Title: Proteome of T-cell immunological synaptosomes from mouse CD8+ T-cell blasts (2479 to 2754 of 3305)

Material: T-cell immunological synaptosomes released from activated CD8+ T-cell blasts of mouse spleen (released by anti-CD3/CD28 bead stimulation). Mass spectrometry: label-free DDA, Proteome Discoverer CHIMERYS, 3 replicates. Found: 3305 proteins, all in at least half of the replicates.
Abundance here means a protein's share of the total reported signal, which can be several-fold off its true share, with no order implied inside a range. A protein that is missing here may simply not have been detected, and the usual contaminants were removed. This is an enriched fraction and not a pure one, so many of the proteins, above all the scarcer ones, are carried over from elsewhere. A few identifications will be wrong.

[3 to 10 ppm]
Gene	Usual location
Aaas	nucleus and nuclear pore complex
Acot8	peroxisome
Adam8	membrane
Adpgk	secreted
Adrm1	cytoplasm and nucleus
Akap13	cytoplasm and cytosol
Alad	cytoplasm and cytosol
Anapc5	nucleus and cytoplasm
Anln	nucleus and cytoplasm
Anp32e	cytoplasm and nucleus
Apool	mitochondrion
Arap2	cytoplasm
Arfrp1	Golgi
Arhgap12	
Arhgap17	membrane and cytoplasm
Arhgap5	cytoplasm and cell membrane
Arih1	cytoplasm and nucleus
Arl1	Golgi and membrane
Arl8a	late endosome membrane and lysosome
Asah1	lysosome and secreted
Atp5mg	mitochondrion
Atp6v1d	membrane and cytoplasmic vesicle
Aurka	cytoplasm and cytoskeleton
Aurkb	nucleus and chromosome
B3galt6	Golgi
B4galt1	Golgi and cell membrane
Babam2	cytoplasm and nucleus
Bag5	
Bak1	mitochondrion
Bcr	postsynaptic density and cell projection
Bop1	nucleus and nucleolus
Cbx5	nucleus and chromosome
Cc2d1a	cytoplasm and nucleus
Ccar2	nucleus and cytoplasm
Ccs	cytoplasm
Cd101	membrane
Cd55	cell membrane
Cd72	membrane
Cdc27	nucleus and cytoplasm
Cdk5	nucleus and cytoplasm
Cdk9	nucleus and cytoplasm
Celf1	nucleus and cytoplasm
Chchd3	mitochondrion and cytoplasm
Chd2	nucleus
Cherp	cytoplasm and perinuclear region
Cluh	cytoplasm and cytoplasmic granule
Cmip	nucleus and cytoplasm
Cnpy2	endoplasmic reticulum
Cnpy4	secreted
Copz1	cytoplasm and Golgi
Cox5a	mitochondrion
Ctdsp1	nucleus
Ctdspl2	
Cybc1	endoplasmic reticulum
Cyld	cytoplasm and perinuclear region
Cyp20a1	membrane
Dck	nucleus
Dctn3	cytoplasm and cytoskeleton
Diaph2	
Dis3l2	cytoplasm and p-body
Dph5	
Dpp9	cytoplasm and cytosol
Dsp	cell junction and desmosome
Eefsec	cytoplasm and nucleus
Efl1	
Ei24	nucleus and cytoplasm
Eif3m	cytoplasm
Eif6	cytoplasm and nucleus
Elmo2	cytoplasm and cytosol
Emc2	endoplasmic reticulum
Ep300	cytoplasm and nucleus
Exoc8	cytoplasm and perinuclear region
Exosc3	cytoplasm and nucleus
Faf1	nucleus
FAM120A	cytoplasm and cell membrane
FRRS1	membrane
Gabarapl2	cytoplasmic vesicle and autophagosome
Gapvd1	membrane and endosome
Gclm	
Get3	cytoplasm and endoplasmic reticulum
Ggct	
Gimap5	lysosome and endosome
Glrx	cytoplasm
Gnl3l	nucleus and nucleolus
H2az1	nucleus and chromosome
Hadh	mitochondrion and nucleus
Hat1	nucleus and mitochondrion
Hdac7	nucleus and cytoplasm
Helb	nucleus and cytoplasm
Hint3	cytoplasm and nucleus
Hsd17b10	mitochondrion
Hycc2	cytoplasm and cytosol
Igbp1	cytoplasm
Ikbke	cytoplasm and nucleus
Ikzf1	nucleus and cytoplasm
Il27ra	membrane
Insr	cell membrane and recycling endosome membrane
Iqsec1	cytoplasm and nucleus
Irf3	cytoplasm and nucleus
Jpt2	cytoplasm and nucleus
Kctd10	nucleus
Kdm1a	nucleus and chromosome
Khnyn	
Klhdc4	
Krr1	nucleus and nucleolus
L1cam	cell membrane and cell projection
Lactb	mitochondrion
Lactb2	mitochondrion
Ldhb	cytoplasm and mitochondrion
Lipa	lysosome
Lnx2	
Lonp1	mitochondrion
Lrp8	cell membrane and secreted
Lrrc47	
Lztr1	endomembrane system and recycling endosome
Map1s	nucleus and cytoplasm
Map2k3	
Map2k4	cytoplasm and nucleus
Map2k5	cytoplasm
Map6	cytoplasm and cytoskeleton
Mark3	cell membrane and cell projection
Mcmbp	nucleus
Melk	cell membrane
Metap1	cytoplasm
Mgat1	Golgi and cytoplasm
Mien1	cytoplasm and cytosol
Mkln1	cytoplasm and cytosol
Morf4l2	nucleus
Mrps9	mitochondrion
Mtch2	mitochondrion
Mtor	lysosome and endoplasmic reticulum
Mtss1	cytoplasm and cytoskeleton
Myef2	nucleus
Myo5a	
Nab2	nucleus
Naxe	mitochondrion and secreted
Ncbp3	nucleus and cytoplasm
Ncf1	cytoplasm and cytosol
Ndrg2	cytoplasm and perinuclear region
Ndufs2	mitochondrion
Ndufs7	mitochondrion
Nelfb	nucleus
Nemf	cytoplasm and cytosol
Nsa2	nucleus and nucleolus
Ntan1	cytoplasm
Nubp2	nucleus and cytoplasm
Nudt16l1	nucleus
Nup133	nucleus and nuclear pore complex
Oas3	cytoplasm and nucleus
Oat	mitochondrion
Ostc	endoplasmic reticulum and membrane
Pafah1b3	cytoplasm
Paip2b	
Pard6b	cytoplasm and cell membrane
Parn	nucleus and cytoplasm
Parp1	chromosome and nucleus
Parp9	cytoplasm and cytosol
Pbk	
Pc	mitochondrion
Pcca	mitochondrion
Pcid2	cytoplasm and nucleus
Pcyox1	lysosome
Pcyt2	
Pdcl3	cytoplasm and perinuclear region
Pde12	mitochondrion
Pdhb	mitochondrion
Pes1	nucleus and nucleolus
Pex14	peroxisome
Pex16	peroxisome
Pex6	cytoplasm and cytosol
Pin1	nucleus and cytoplasm
Pitrm1	mitochondrion
Plpbp	
Pnisr	nucleus
Pola1	nucleus and cytoplasm
Pola2	nucleus
Polr2c	nucleus
Ppm1b	cytoplasm and cytosol
Ppp1r12c	cytoplasm and cytoskeleton
Ppp4r3a	cytoplasm and cytoskeleton
Prelid1	mitochondrion
Prex1	cytoplasm and cytosol
Prkcd	cytoplasm and perinuclear region
Prkrip1	nucleus and nucleolus
Prpf3	nucleus
Prpf38a	nucleus
Prps2	
Psme4	cytoplasm and cytosol
Pspc1	nucleus and nucleolus
Ptpmt1	mitochondrion
Ptpn7	cytoplasm and cytoskeleton
Pura	nucleus
Pycard	cytoplasm and inflammasome
Rab11fip1	recycling endosome and cytoplasmic vesicle
Rab19	cell membrane
Rabl3	
Rad23a	nucleus
Rae1	cytoplasm and nucleus
Rbbp5	nucleus
Rcor1	nucleus
Rfc1	nucleus
Rhob	late endosome membrane and cell membrane
Ripk1	cytoplasm and cell membrane
Rmdn3	mitochondrion and cytoplasm
Rmnd5a	nucleus and nucleoplasm
Rnf13	endoplasmic reticulum and late endosome membrane
Rnf20	nucleus
Rpf2	nucleus and nucleolus
Rrp1	nucleus and nucleolus
Rspry1	secreted
Runx3	nucleus and cytoplasm
Scamp4	membrane
Sdf2l1	endoplasmic reticulum
Setd1a	nucleus and chromosome
Sf3a2	nucleus
Sf3b5	nucleus
Slc25a11	mitochondrion
Slc4a2	apical cell membrane and basolateral cell membrane
Slc5a3	apical cell membrane and basolateral cell membrane
Slc9a1	cell membrane and basolateral cell membrane
Slc9a6	endosome membrane and recycling endosome membrane
Smap2	cytoplasm
Smarcb1	nucleus
Snx18	endomembrane system and endosome membrane
Sp100	nucleus and pml body
Spast	membrane and endoplasmic reticulum
Spg21	cytoplasm
Sptlc2	endoplasmic reticulum
Srp14	cytoplasm
Stat4	cytoplasm and nucleus
Stat6	cytoplasm and nucleus
Stxbp5	cytoplasm and cell membrane
Stxbp6	cytoplasm and membrane
Sufu	cytoplasm and nucleus
Sun2	nucleus and endosome membrane
Supt4h1a	nucleus
Sys1	Golgi
Sytl1	endomembrane system and cell membrane
Tacc3	cytoplasm and cytoskeleton
Tbc1d8b	cytoplasm and cytosol
Tfip11	cytoplasm and nucleus
Thada	
Thop1	cytoplasm
Tial1	nucleus and cytoplasm
Tjp2	cell junction and adherens junction
Tmed2	cytoplasmic vesicle membrane and cytoplasmic vesicle
Tmem192	lysosome and late endosome
Tnfsf14	cell membrane and secreted
Tnk2	cell membrane and nucleus
Tnpo3	nucleus and cytoplasm
Toe1	nucleus and nucleolus
Top3b	
Tpm1	cytoplasm and cytoskeleton
Tradd	nucleus and cytoplasm
Trappc4	postsynaptic cell membrane and Golgi
Trim32	cytoplasm
Trip13	
Trmt6	nucleus
Trnt1	mitochondrion and cytoplasm
Ttn	cytoplasm and nucleus
Tulp3	nucleus and cell membrane
Uap1l1	
Uba3	
Ube2q1	nucleus and cell projection
Ubtd1	
Uck2	
Ulk3	cytoplasm
Unc119b	cell projection and cilium
Utp15	nucleus and nucleolus
Wdr26	cytoplasm and nucleus
Wdr77	nucleus and cytoplasm
Xpot	nucleus and cytoplasm
Zdhhc2	postsynaptic density and postsynaptic recycling endosome membrane
Zwilch	chromosome and centromere

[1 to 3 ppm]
Gene name	Usual location
Ptcd3	mitochondrion
Scp2	cytoplasm and peroxisome